**Myriocin and plasma sphingolipids in Ldlr-/- mice on a trans-fat high-fat diet**

LDL-receptor-deficient mice were fed a 60% fat diet based on partially hydrogenated vegetable oil, a source of trans fatty acids, for 16 weeks, with or without myriocin. Myriocin inhibits serine palmitoyltransferase, the rate-limiting first step of sphingolipid synthesis. After heavy-water labelling, plasma sphingomyelins, ceramides and dihydroceramides were measured by LC-MS.

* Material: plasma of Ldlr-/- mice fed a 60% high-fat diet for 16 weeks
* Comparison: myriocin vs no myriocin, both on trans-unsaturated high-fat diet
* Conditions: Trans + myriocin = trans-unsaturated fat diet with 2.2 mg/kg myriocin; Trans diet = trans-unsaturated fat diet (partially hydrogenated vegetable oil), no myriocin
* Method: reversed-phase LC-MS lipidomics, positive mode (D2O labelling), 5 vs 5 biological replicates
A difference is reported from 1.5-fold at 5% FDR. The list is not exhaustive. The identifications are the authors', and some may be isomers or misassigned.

Of 25 compounds compared, none was higher and 16 lower in “Trans + myriocin” than in “Trans diet”.

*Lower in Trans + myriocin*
molecule,fold_change
Cer 18:0;O2/24:1,7.4x
Cer 18:1;O2/24:1,6.7x
Cer 18:0;O2/22:0,6.1x
Cer 18:0;O2/23:0,6.1x
Cer 18:0;O2/24:0,6x
Cer 18:1;O2/23:0,5.3x
Cer 18:1;O2/22:0,5.3x
Cer 18:1;O2/24:0,5x
SM 42:1;O2,2.7x
SM 42:2;O2,2.5x
SM 40:1;O2,2.3x
SM 38:1;O2,2x
SM 40:2;O2,1.9x
SM 42:3;O2,1.8x
SM 34:0;O2,1.8x
SM 34:1;O2,1.6x

Very-long-chain ceramides and dihydroceramides (Cer 18:0;O2 species) fall five- to sevenfold with myriocin, consistent with inhibition of de novo synthesis. Sphingomyelins decrease more modestly, with SM 42:1;O2 and SM 42:2;O2 falling most.